== Eukaryotic translation initiation factor 5A (LOC_Os12g32240), Oryza sativa ==

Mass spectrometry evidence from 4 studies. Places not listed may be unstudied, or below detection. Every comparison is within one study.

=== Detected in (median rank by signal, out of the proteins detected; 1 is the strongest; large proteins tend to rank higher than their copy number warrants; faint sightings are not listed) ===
• leaf (Oryza sativa with Magnaporthe oryzae); #140 of 2300 (1 study)
• shoot (Oryza sativa with Rhizoctonia solani); #500 of 4300 (1 study)
• shoot; #550 of 4300 (1 study)
• cultured cells; #460 of 1900 (1 study)
• anther; #1200 of 2000 (1 study)

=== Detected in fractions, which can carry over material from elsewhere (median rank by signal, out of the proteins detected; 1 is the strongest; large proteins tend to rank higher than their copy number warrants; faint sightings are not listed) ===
• shoot, extracellular vesicles; #830 of 3900 (1 study)
• shoot, extracellular vesicles (Oryza sativa with Rhizoctonia solani); #920 of 3300 (1 study)